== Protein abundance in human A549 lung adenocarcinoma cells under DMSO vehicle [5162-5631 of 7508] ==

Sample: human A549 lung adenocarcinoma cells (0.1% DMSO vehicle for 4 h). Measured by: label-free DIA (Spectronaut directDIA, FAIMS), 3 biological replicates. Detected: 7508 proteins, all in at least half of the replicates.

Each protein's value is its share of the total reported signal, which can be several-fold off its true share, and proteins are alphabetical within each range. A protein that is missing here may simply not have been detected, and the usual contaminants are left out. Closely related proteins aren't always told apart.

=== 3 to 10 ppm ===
ABHD4 ((Lyso)-N-acylphosphatidylethanolamine lipase); ABHD6 (Monoacylglycerol lipase ABHD6); ABL1 (Tyrosine-protein kinase ABL1); ACACB (Acetyl-CoA carboxylase 2); ACOX3 (Peroxisomal acyl-coenzyme A oxidase 3); ACTB (Actin, cytoplasmic 1); ADCK1 (AarF domain-containing protein kinase 1); ADGRG6 (Adhesion G-protein coupled receptor G6); AGA (N(4)-(beta-N-acetylglucosaminyl)-L-asparaginase); AGAP3 (Arf-GAP with GTPase, ANK repeat and PH domain-containing protein 3); ALAS1 (5-aminolevulinate synthase, non-specific, mitochondrial); ALG1 (Chitobiosyldiphosphodolichol beta-mannosyltransferase); ALKBH2 (DNA oxidative demethylase ALKBH2); ALKBH3 (Alpha-ketoglutarate-dependent dioxygenase alkB homolog 3).
AMD1 (S-adenosylmethionine decarboxylase proenzyme); AMPD3 (AMP deaminase 3); ANKIB1 (Ankyrin repeat and IBR domain-containing protein 1); ANKRD16 (Ankyrin repeat domain-containing protein 16); ANKRD50 (Ankyrin repeat domain-containing protein 50); AP4M1 (AP-4 complex subunit mu-1); APC (Adenomatous polyposis coli protein); APH1A (Gamma-secretase subunit APH-1A); APH1B (Gamma-secretase subunit APH-1B); ARID4B (AT-rich interactive domain-containing protein 4B); ARL2BP (ADP-ribosylation factor-like protein 2-binding protein); ARMC6 (Armadillo repeat-containing protein 6); ARMH3 (Armadillo-like helical domain-containing protein 3); ARRDC1 (Arrestin domain-containing protein 1).
ASPM (Abnormal spindle-like microcephaly-associated protein); ATM (Serine-protein kinase ATM); ATP11A (Phospholipid-transporting ATPase IH); ATP11C (Phospholipid-transporting ATPase IG); ATP5IF1 (ATPase inhibitor, mitochondrial); ATR (Serine/threonine-protein kinase ATR); B4GALT4 (Beta-1,4-galactosyltransferase 4); B4GAT1 (Beta-1,4-glucuronyltransferase 1); BAG5 (BAG family molecular chaperone regulator 5); BAX (Apoptosis regulator BAX); BCAP29 (B-cell receptor-associated protein 29); BCDIN3D (RNA 5'-monophosphate methyltransferase); BIN1 (Myc box-dependent-interacting protein 1); BLOC1S1 (Biogenesis of lysosome-related organelles complex 1 subunit 1).
BLTP3B (Bridge-like lipid transfer protein family member 3B); BMP2K (BMP-2-inducible protein kinase); BRAP (BRCA1-associated protein); BRCA2 (Breast cancer type 2 susceptibility protein); C15orf61 (Uncharacterized protein C15orf61); C18orf21 (UPF0711 protein C18orf21); C1S (Complement C1s subcomponent); C2orf49 (Ashwin); C3orf38 (Uncharacterized protein C3orf38); CACTIN (Splicing factor Cactin); CADM4 (Cell adhesion molecule 4); CALCOCO1 (Calcium-binding and coiled-coil domain-containing protein 1); CAMK2G (Calcium/calmodulin-dependent protein kinase type II subunit gamma); CAMSAP3 (Calmodulin-regulated spectrin-associated protein 3).
CAPN5 (Calpain-5); CASP2 (Caspase-2); CASP9 (Caspase-9); CBLL1 (E3 ubiquitin-protein ligase Hakai); CBS (Cystathionine beta-synthase); CBX1 (Chromobox protein homolog 1); CCDC174 (Coiled-coil domain-containing protein 174); CCNB1 (G2/mitotic-specific cyclin-B1); CCNH (Cyclin-H); CCNT1 (Cyclin-T1); CD276 (CD276 antigen); CD38 (ADP-ribosyl cyclase/cyclic ADP-ribose hydrolase 1); CD40 (Tumor necrosis factor receptor superfamily member 5); CDK18 (Cyclin-dependent kinase 18).
CDKN2AIPNL (CDKN2AIP N-terminal-like protein); CDR2L (Cerebellar degeneration-related protein 2-like); CEP131 (Centrosomal protein of 131 kDa); CEP44 (Centrosomal protein of 44 kDa); CEP83 (Centrosomal protein of 83 kDa); CES1 (Liver carboxylesterase 1); CFAP36 (Cilia- and flagella-associated protein 36); CHAF1A (Chromatin assembly factor 1 subunit A); CHAF1B (Chromatin assembly factor 1 subunit B); CHST14 (Carbohydrate sulfotransferase 14); CLCN3 (H(+)/Cl(-) exchange transporter 3); CLDND1 (Claudin domain-containing protein 1); CLU (Clusterin); CNOT6L (CCR4-NOT transcription complex subunit 6-like).
CNTLN (Centlein); COL12A1 (Collagen alpha-1(XII) chain); COQ9 (Ubiquinone biosynthesis protein COQ9, mitochondrial); CPEB4 (Cytoplasmic polyadenylation element-binding protein 4); CSNK1G2/CSNK1G3 (Casein kinase I isoform gamma-2); CSRP2 (Cysteine and glycine-rich protein 2); CTBS (Di-N-acetylchitobiase); CTIF (CBP80/20-dependent translation initiation factor); CUL7 (Cullin-7); CUTC (Copper homeostasis protein cutC homolog); CXADR (Coxsackievirus and adenovirus receptor); CYP4F3 (Cytochrome P450 4F3); DAPK1 (Death-associated protein kinase 1); DBT (Lipoamide acyltransferase component of branched-chain alpha-keto acid dehydrogenase complex, mitochondrial).
DCAF11 (DDB1- and CUL4-associated factor 11); DDHD2 (Triacylglycerol hydrolase DDHD2); DENND6A (Protein DENND6A); DHX40 (Probable ATP-dependent RNA helicase DHX40); DIPK1A (Divergent protein kinase domain 1A); DMXL2 (DmX-like protein 2); DNAJB14 (DnaJ homolog subfamily B member 14); DNAJC17 (DnaJ homolog subfamily C member 17); DNAJC21 (DnaJ homolog subfamily C member 21); DNAJC5 (DnaJ homolog subfamily C member 5); DOLPP1 (Dolichyldiphosphatase 1); DPAGT1 (UDP-N-acetylglucosamine--dolichyl-phosphate N-acetylglucosaminephosphotransferase); DPCD (Protein DPCD); DPH2 (2-(3-amino-3-carboxypropyl)histidine synthase subunit 2).
DPYSL4 (Dihydropyrimidinase-related protein 4); DTNB (Dystrobrevin beta); DTX2 (Probable E3 ubiquitin-protein ligase DTX2); DUS1L (tRNA-dihydrouridine(16/17) synthase [NAD(P)(+)]-like); EBAG9 (Receptor-binding cancer antigen expressed on SiSo cells); EIF2AK4 (eIF-2-alpha kinase GCN2); ELF3 (ETS-related transcription factor Elf-3); ELOVL7 (Very long chain fatty acid elongase 7); EPB41 (Protein 4.1); EPN3 (Epsin-3); ERCC1 (DNA excision repair protein ERCC-1); ETV6 (Transcription factor ETV6); EVL (Ena/VASP-like protein); F8A1 (40-kDa huntingtin-associated protein).
FADD (FAS-associated death domain protein); FAIM (Fas apoptotic inhibitory molecule 1); FAM20B (Glycosaminoglycan xylosylkinase); FAM241A (Uncharacterized protein FAM241A); FASTKD1 (FAST kinase domain-containing protein 1, mitochondrial); FASTKD3 (FAST kinase domain-containing protein 3, mitochondrial); FBXO17 (F-box only protein 17); FEZ2 (Fasciculation and elongation protein zeta-2); FGD4 (FYVE, RhoGEF and PH domain-containing protein 4); FIGNL1 (Fidgetin-like protein 1); FILIP1 (Filamin-A-interacting protein 1); FLVCR1 (Choline/ethanolamine transporter FLVCR1); FOXJ3 (Forkhead box protein J3); FPGT (Fucose-1-phosphate guanylyltransferase).
FRRS1 (Ferric-chelate reductase 1); FSTL4 (Follistatin-related protein 4); GALNT14 (Polypeptide N-acetylgalactosaminyltransferase 14); GALNT5 (Polypeptide N-acetylgalactosaminyltransferase 5); GATC (Glutamyl-tRNA(Gln) amidotransferase subunit C, mitochondrial); GATM (Glycine amidinotransferase, mitochondrial); GDPGP1 (GDP-D-glucose phosphorylase 1); GGA1 (ADP-ribosylation factor-binding protein GGA1); GGA2 (ADP-ribosylation factor-binding protein GGA2); GGNBP2 (Gametogenetin-binding protein 2); GIGYF1 (GRB10-interacting GYF protein 1); GK (Glycerol kinase); GMPR (GMP reductase 1); GNA12 (Guanine nucleotide-binding protein subunit alpha-12).
GOSR2 (Golgi SNAP receptor complex member 2); GPALPP1 (GPALPP motifs-containing protein 1); GPN3 (GPN-loop GTPase 3); GPR107 (Protein GPR107); GPRIN3 (G protein-regulated inducer of neurite outgrowth 3); GRPEL2 (GrpE protein homolog 2, mitochondrial); GSPT2 (Eukaryotic peptide chain release factor GTP-binding subunit ERF3B); GTPBP8 (GTP-binding protein 8); HAUS5 (HAUS augmin-like complex subunit 5); HECTD4 (Probable E3 ubiquitin-protein ligase HECTD4); HEXIM2 (Protein HEXIM2); HFE (Hereditary hemochromatosis protein); HIGD2A (HIG1 domain family member 2A, mitochondrial); HNF1B (Hepatocyte nuclear factor 1-beta).
IFT52 (Intraflagellar transport protein 52 homolog); IFT56 (Intraflagellar transport protein 56); INAVA (Innate immunity activator protein); INPP5K (Inositol polyphosphate 5-phosphatase K); INTS12 (Integrator complex subunit 12); INTS4 (Integrator complex subunit 4); IQGAP2 (Ras GTPase-activating-like protein IQGAP2); IQSEC1 (IQ motif and SEC7 domain-containing protein 1); ITM2B (Integral membrane protein 2B); JAG1 (Protein jagged-1); KATNB1 (Katanin p80 WD40 repeat-containing subunit B1); KCNK1 (Potassium channel subfamily K member 1); KCNV1 (Potassium voltage-gated channel subfamily V member 1); KCTD15 (BTB/POZ domain-containing protein KCTD15).
KCTD5 (BTB/POZ domain-containing protein KCTD5); KDM2B (Lysine-specific demethylase 2B); KDM6A (Lysine-specific demethylase 6A); KHNYN (Protein KHNYN); KIAA1191 (Putative monooxygenase p33MONOX); KIAA2013 (Uncharacterized protein KIAA2013); KIF14 (Kinesin-like protein KIF14); KIF18B (Kinesin-like protein KIF18B); KIF21B (Kinesin-like protein KIF21B); KIF2C (Kinesin-like protein KIF2C); KIFAP3 (Kinesin-associated protein 3); KIN (DNA/RNA-binding protein KIN17); KMT2D (Histone-lysine N-methyltransferase 2D); KNSTRN (Small kinetochore-associated protein).
KYAT1 (Kynurenine--oxoglutarate transaminase 1); LAMTOR1 (Ragulator complex protein LAMTOR1); LARP6 (La-related protein 6); LGALSL (Galectin-related protein); LRCH3 (DISP complex protein LRCH3); LYRM4 (LYR motif-containing protein 4); MAP3K2 (Mitogen-activated protein kinase kinase kinase 2); MAP3K4 (Mitogen-activated protein kinase kinase kinase 4); MAPKAPK3 (MAP kinase-activated protein kinase 3); MARCHF6 (E3 ubiquitin-protein ligase MARCHF6); MASTL (Serine/threonine-protein kinase greatwall); MBD3 (Methyl-CpG-binding domain protein 3); MBD4 (Methyl-CpG-binding domain protein 4); MBOAT2 (Membrane-bound glycerophospholipid O-acyltransferase 2).
MCFD2 (Multiple coagulation factor deficiency protein 2); MED15 (Mediator of RNA polymerase II transcription subunit 15); MED16 (Mediator of RNA polymerase II transcription subunit 16); MED18 (Mediator of RNA polymerase II transcription subunit 18); MED4 (Mediator of RNA polymerase II transcription subunit 4); MED6 (Mediator of RNA polymerase II transcription subunit 6); METTL15 (12S rRNA N(4)-cytidine methyltransferase METTL15); MFSD1 (Lysosomal dipeptide transporter MFSD1); MIB1 (E3 ubiquitin-protein ligase MIB1); MICALL1 (MICAL-like protein 1); MIDEAS (Mitotic deacetylase-associated SANT domain protein); MIEF1 (Mitochondrial ribosome and complex I assembly factor AltMIEF1); MIF4GD (MIF4G domain-containing protein); MIGA2 (Mitoguardin 2).
MIS18BP1 (Mis18-binding protein 1); MKRN2 (E3 ubiquitin-protein ligase makorin-2); MPP1 (55 kDa erythrocyte membrane protein); MRPL51 (Large ribosomal subunit protein mL51); MTARC2 (Mitochondrial amidoxime reducing component 2); MTFMT (Methionyl-tRNA formyltransferase, mitochondrial); MTHFSD (Methenyltetrahydrofolate synthase domain-containing protein); MTIF2 (Translation initiation factor IF-2, mitochondrial); MTIF3 (Translation initiation factor IF-3, mitochondrial); MTMR10 (Myotubularin-related protein 10); MTNAP1 (Mitochondrial nucleoid-associated protein 1); MYL6B (Myosin light chain 6B); MYO10 (Unconventional myosin-X); MYORG (Myogenesis-regulating glycosidase).
NAA80 (N-alpha-acetyltransferase 80); NABP1 (SOSS complex subunit B2); NAF1 (H/ACA ribonucleoprotein complex non-core subunit NAF1); NANP (N-acylneuraminate-9-phosphatase); NAV2 (Neuron navigator 2); NBR1 (Next to BRCA1 gene 1 protein); NCAPD3 (Condensin-2 complex subunit D3); NCK2 (Cytoplasmic protein NCK2); NCOA3 (Nuclear receptor coactivator 3); NCOA7 (Nuclear receptor coactivator 7); NDFIP2 (NEDD4 family-interacting protein 2); NEDD4L (E3 ubiquitin-protein ligase NEDD4-like); NEK6 (Serine/threonine-protein kinase Nek6); NELFE (Negative elongation factor E).
NEMP1 (Nuclear envelope integral membrane protein 1); NES (Nestin); NFYC (Nuclear transcription factor Y subunit gamma); NGRN (Neugrin); NHS (Actin remodeling regulator NHS); NKIRAS1 (NF-kappa-B inhibitor-interacting Ras-like protein 1); NMES1 (Normal mucosa of esophagus-specific gene 1 protein); NMNAT1 (Nicotinamide/nicotinic acid mononucleotide adenylyltransferase 1); NOM1 (Nucleolar MIF4G domain-containing protein 1); NOSTRIN (Nostrin); NOVA1 (RNA-binding protein Nova-1); NRCAM (Neuronal cell adhesion molecule); NRF1 (Nuclear respiratory factor 1); NTHL1 (Endonuclease III-like protein 1).
NUDCD2 (NudC domain-containing protein 2); NUDT15 (Nucleotide triphosphate diphosphatase NUDT15); NUDT3 (Diphosphoinositol polyphosphate phosphohydrolase 1); NUP58 (Nucleoporin p58/p45); OGFOD3 (2-oxoglutarate and iron-dependent oxygenase domain-containing protein 3); OPLAH (5-oxoprolinase); ORC1 (Origin recognition complex subunit 1); ORC3 (Origin recognition complex subunit 3); OSCP1 (Protein OSCP1); OTUD5 (OTU domain-containing protein 5); P3H4 (Endoplasmic reticulum protein SC65); PACC1 (Proton-activated chloride channel); PAN2 (PAN2-PAN3 deadenylation complex catalytic subunit PAN2); PANK3 (Pantothenate kinase 3).
PARVB (Beta-parvin); PATZ1 (POZ-, AT hook-, and zinc finger-containing protein 1); PBLD (Phenazine biosynthesis-like domain-containing protein); PCMTD1 (Protein-L-isoaspartate O-methyltransferase domain-containing protein 1); PCNX3 (Pecanex-like protein 3); PEX13 (Peroxisomal membrane protein PEX13); PGS1 (CDP-diacylglycerol--glycerol-3-phosphate 3-phosphatidyltransferase, mitochondrial); PHAF1 (Phagosome assembly factor 1); PHF2 (Lysine-specific demethylase PHF2); PHKA2 (Phosphorylase b kinase regulatory subunit alpha, liver isoform); PHKG2 (Phosphorylase b kinase gamma catalytic chain, liver/testis isoform); PIGG (GPI ethanolamine phosphate transferase 2, catalytic subunit); PIK3CA (Phosphatidylinositol 4,5-bisphosphate 3-kinase catalytic subunit alpha isoform); PINX1 (PIN2/TERF1-interacting telomerase inhibitor 1).
PIP4P2 (Type 2 phosphatidylinositol 4,5-bisphosphate 4-phosphatase); PISD (Phosphatidylserine decarboxylase proenzyme, mitochondrial); PLEKHA1 (Pleckstrin homology domain-containing family A member 1); PLK1 (Serine/threonine-protein kinase PLK1); PLXNA1 (Plexin-A1); PMS2 (Mismatch repair endonuclease PMS2); PNKD (Probable thioesterase PNKD); PNPLA8 (Calcium-independent phospholipase A2-gamma); POLG (DNA polymerase subunit gamma-1); POLG2 (DNA polymerase subunit gamma-2); POLR1F (DNA-directed RNA polymerase I subunit RPA43); POLR2D (DNA-directed RNA polymerase II subunit RPB4); POLR2J (DNA-directed RNA polymerase II subunit RPB11-a); POP7 (Ribonuclease P protein subunit p20).
POU2F1 (POU domain, class 2, transcription factor 1); PPFIBP2 (Liprin-beta-2); PPP1R21 (Protein phosphatase 1 regulatory subunit 21); PPP6R2 (Serine/threonine-protein phosphatase 6 regulatory subunit 2); PPT1 (Palmitoyl-protein thioesterase 1); PRKAA2 (5'-AMP-activated protein kinase catalytic subunit alpha-2); PRKAR1B (cAMP-dependent protein kinase type I-beta regulatory subunit); PROC (Vitamin K-dependent protein C); PRUNE1 (Exopolyphosphatase PRUNE1); PTBP2 (Polypyrimidine tract-binding protein 2); PTEN (Phosphatidylinositol 3,4,5-trisphosphate 3-phosphatase and dual-specificity protein phosphatase PTEN); PTGFRN (Prostaglandin F2 receptor negative regulator); PTGR3 (Prostaglandin reductase 3); PTPN3 (Tyrosine-protein phosphatase non-receptor type 3).
PURA (Transcriptional activator protein Pur-alpha); PURB (Transcriptional regulator protein Pur-beta); PYROXD1 (Pyridine nucleotide-disulfide oxidoreductase domain-containing protein 1); QSOX1 (Sulfhydryl oxidase 1); R3HDM1 (R3H domain-containing protein 1); RAB31 (Ras-related protein Rab-31); RABL2A/RABL2B (Rab-like protein 2A); RAD1 (Cell cycle checkpoint protein RAD1); RAD18 (E3 ubiquitin-protein ligase RAD18); RAD9A (Cell cycle checkpoint control protein RAD9A); RANBP10 (Ran-binding protein 10); RASSF7 (Ras association domain-containing protein 7); RBBP6 (E3 ubiquitin-protein ligase RBBP6); RBFA (Putative ribosome-binding factor A, mitochondrial).
RCE1 (CAAX prenyl protease 2); RCOR3 (REST corepressor 3); REPS1 (RalBP1-associated Eps domain-containing protein 1); RETREG2 (Reticulophagy regulator 2); RNF149 (E3 ubiquitin-protein ligase RNF149); RPL39/RPL39P5 (Large ribosomal subunit protein eL39); RREB1 (Ras-responsive element-binding protein 1); RRP36 (Ribosomal RNA processing protein 36 homolog); RTL8A (Retrotransposon Gag-like protein 8A); RXRB (Retinoic acid receptor RXR-beta); SAMD9L (Sterile alpha motif domain-containing protein 9-like); SAP130 (Histone deacetylase complex subunit SAP130); SAP30 (Histone deacetylase complex subunit SAP30); SBF1 (Myotubularin-related protein 5).
SCD5 (Stearoyl-CoA desaturase 5); SECISBP2L (Selenocysteine insertion sequence-binding protein 2-like); SELENOO (Protein adenylyltransferase SelO, mitochondrial); SELENOT (Thioredoxin reductase-like selenoprotein T); SEPHS2 (Selenide, water dikinase 2); SERINC1 (Serine incorporator 1); SEZ6L2 (Seizure 6-like protein 2); SFXN4 (Sideroflexin-4); SFXN5 (Sideroflexin-5); SGF29 (SAGA-associated factor 29); SH3TC1 (SH3 domain and tetratricopeptide repeat-containing protein 1); SHROOM3 (Protein Shroom3); SIRT2 (NAD-dependent protein deacetylase sirtuin-2); SLC16A2 (Monocarboxylate transporter 8).
SLC25A29 (Mitochondrial basic amino acids transporter); SLC29A1 (Equilibrative nucleoside transporter 1); SLC29A3 (Equilibrative nucleoside transporter 3); SLC30A5 (Proton-coupled zinc antiporter SLC30A5); SLC30A6 (Zinc transporter 6); SLC33A1 (Acetyl-coenzyme A transporter 1); SLC35C1 (GDP-fucose transporter 1); SLC38A10 (Solute carrier family 38 member 10); SLC38A7 (Sodium-coupled neutral amino acid transporter 7); SLC39A14 (Metal cation symporter ZIP14); SLC7A6 (Y+L amino acid transporter 2); SLU7 (Pre-mRNA-splicing factor SLU7); SMAD2 (Mothers against decapentaplegic homolog 2); SMAP1 (Stromal membrane-associated protein 1).
SMG5 (Nonsense-mediated mRNA decay factor SMG5); SMG7 (Nonsense-mediated mRNA decay factor SMG7); SNAP23 (Synaptosomal-associated protein 23); SNAP47 (Synaptosomal-associated protein 47); SNX11 (Sorting nexin-11); SNX18 (Sorting nexin-18); SNX33 (Sorting nexin-33); SORT1 (Sortilin); SOS1 (Son of sevenless homolog 1); SP1 (Transcription factor Sp1); SPTBN2 (Spectrin beta chain, non-erythrocytic 2); SSH1 (Protein phosphatase Slingshot homolog 1); STBD1 (Starch-binding domain-containing protein 1); STEAP2 (Metalloreductase STEAP2).
STK26 (Serine/threonine-protein kinase 26); STK35 (Serine/threonine-protein kinase 35); STX17 (Syntaxin-17); SULT2B1 (Sulfotransferase 2B1); SYF2 (Pre-mRNA-splicing factor SYF2); SYNGR3 (Synaptogyrin-3); SYNJ2 (Synaptojanin-2); SZRD1 (SUZ RNA-binding domain-containing); TAF2 (Transcription initiation factor TFIID subunit 2); TAF4 (Transcription initiation factor TFIID subunit 4); TAF9 (Transcription initiation factor TFIID subunit 9); TBC1D2B (TBC1 domain family member 2B); TBC1D8 (TBC1 domain family member 8); TBC1D8B (TBC1 domain family member 8B).
TBL1XR1 (F-box-like/WD repeat-containing protein TBL1XR1); TBP (TATA-box-binding protein); TBXAS1 (Thromboxane-A synthase); TDRD3 (Tudor domain-containing protein 3); TEAD1 (Transcriptional enhancer factor TEF-1); TENT4B (Terminal nucleotidyltransferase 4B); TIMP2 (Metalloproteinase inhibitor 2); TIPIN (TIMELESS-interacting protein); TK2 (Thymidine kinase 2, mitochondrial); TMEM101 (Transmembrane protein 101); TMEM129 (E3 ubiquitin-protein ligase TM129); TMEM164 (Transmembrane protein 164); TMEM167B (Protein kish-B); TMEM179B (Transmembrane protein 179B).
TMEM62 (Transmembrane protein 62); TMEM68 (DGAT1/2-independent enzyme synthesizing storage lipids); TMUB2 (Transmembrane and ubiquitin-like domain-containing protein 2); TNRC6A (Trinucleotide repeat-containing gene 6A protein); TONSL (Tonsoku-like protein); TOX4 (TOX high mobility group box family member 4); TPD52L1 (Tumor protein D53); TRAF7 (E3 ubiquitin-protein ligase TRAF7); TRIM38 (E3 ubiquitin-protein ligase TRIM38); TRIM44 (Tripartite motif-containing protein 44); TRIM9 (E3 ubiquitin-protein ligase TRIM9); TRMU (Mitochondrial tRNA-specific 2-thiouridylase 1); TRPM4 (Transient receptor potential cation channel subfamily M member 4); TSKU (Tsukushi).
TTC17 (Tetratricopeptide repeat protein 17); TTC39C (Tetratricopeptide repeat protein 39C); TTC7A (Tetratricopeptide repeat protein 7A); TTK (Dual specificity protein kinase TTK); TUBGCP4 (Gamma-tubulin complex component 4); UBE2C (Ubiquitin-conjugating enzyme E2 C); UBE3B (Ubiquitin-protein ligase E3B); ULK1 (Serine/threonine-protein kinase ULK1); USP40 (Ubiquitin carboxyl-terminal hydrolase 40); VEZT (Vezatin); VPS13B (Intermembrane lipid transfer protein VPS13B); VPS8 (Vacuolar protein sorting-associated protein 8 homolog); WAC (WW domain-containing adapter protein with coiled-coil); WAPL (Wings apart-like protein homolog).
WDFY3 (WD repeat and FYVE domain-containing protein 3); WDR41 (WD repeat-containing protein 41); WDR91 (WD repeat-containing protein 91); WWOX (WW domain-containing oxidoreductase); WWP2 (NEDD4-like E3 ubiquitin-protein ligase WWP2); XPO4 (Exportin-4); XXYLT1 (Xyloside xylosyltransferase 1); YEATS4 (YEATS domain-containing protein 4); YIPF1 (Protein YIPF1); YTHDF2 (YTH domain-containing family protein 2); ZCCHC3 (Zinc finger CCHC domain-containing protein 3); ZDHHC5 (Palmitoyltransferase ZDHHC5); ZFYVE1 (Zinc finger FYVE domain-containing protein 1); ZFYVE19 (Abscission/NoCut checkpoint regulator).
ZMYND11 (Zinc finger MYND domain-containing protein 11); ZNF24 (Zinc finger protein 24); ZNF280D (Zinc finger protein 280D); ZNF318 (Zinc finger protein 318); ZNF644 (Zinc finger protein 644); ZNF668 (Zinc finger protein 668); ZSWIM8 (Zinc finger SWIM domain-containing protein 8); ZYG11B (Protein zyg-11 homolog B).